STP2, Transcription factor STP2, Saccharomyces cerevisiae [P38704]

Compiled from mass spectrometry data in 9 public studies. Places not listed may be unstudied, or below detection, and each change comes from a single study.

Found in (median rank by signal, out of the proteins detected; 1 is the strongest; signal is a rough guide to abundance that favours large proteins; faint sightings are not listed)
• cultured cells: rank 2300 of 3800 (3 studies, 2200 to 2700)

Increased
• Saccharomyces cerevisiae chemostat cultures at dilution rate 0.2 per hour; nitrogen limitation (C/N 50) vs carbon limitation: 1.5× (n=2)

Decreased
• whole cells of Saccharomyces cerevisiae strain BY4741; oleate vs glucose as carbon source: quantified only in glucose (n=4)

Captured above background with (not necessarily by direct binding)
• anti-GFP pull-downs from rapamycin-treated Saccharomyces cerevisiae cells; eGFP-Atg8 pull-down (Ede1 AIM mutant) vs untagged control: quantified only in Atg8 with Ede1 AIM mutant (n=4)
• anti-FLAG pull-downs from Saccharomyces cerevisiae cells; FLAG-tagged Jlp2 pull-down vs HA-tagged Jlp2 control: quantified only in Jlp2-FLAG (n=4)

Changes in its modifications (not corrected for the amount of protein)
• S143 phosphorylation (P38704): Saccharomyces cerevisiae cells grown in synthetic dextrose complete medium; rapamycin for 1 h vs untreated, in npr1 deletion cells: 1.8× lower (n=3)
• S143 phosphorylation (P38704): Saccharomyces cerevisiae wild-type cells grown in synthetic dextrose complete medium; nitrogen starvation vs exponential growth, wild type: 2.3× lower (n=6)
• S343 phosphorylation (P38704): Saccharomyces cerevisiae cells grown in synthetic dextrose complete medium; rapamycin for 1 h vs untreated, in npr1 deletion cells: 3.1× lower (n=3)
• S343 phosphorylation (P38704): Saccharomyces cerevisiae wild-type cells grown in synthetic dextrose complete medium; nitrogen starvation vs exponential growth, wild type: 3.2× lower (n=6)
• S347 phosphorylation (P38704): Saccharomyces cerevisiae wild-type cells grown in synthetic dextrose complete medium; nitrogen starvation vs exponential growth, wild type: 2.2× lower (n=6)
• S426 phosphorylation (P38704): Saccharomyces cerevisiae wild-type cells grown in synthetic dextrose complete medium; nitrogen starvation vs exponential growth, wild type: 6.3× lower (n=6)
• S448 phosphorylation (P38704): Saccharomyces cerevisiae cells grown in synthetic dextrose complete medium; rapamycin for 1 h vs untreated, in npr1 deletion cells: 3.2× lower (n=3)
• S482 phosphorylation (P38704): Saccharomyces cerevisiae cells grown in synthetic dextrose complete medium; rapamycin for 1 h vs untreated, in npr1 deletion cells: 3.8× lower (n=3)
• T168 phosphorylation (P38704): Saccharomyces cerevisiae wild-type cells grown in synthetic dextrose complete medium; nitrogen starvation vs exponential growth, wild type: 2× lower (n=6)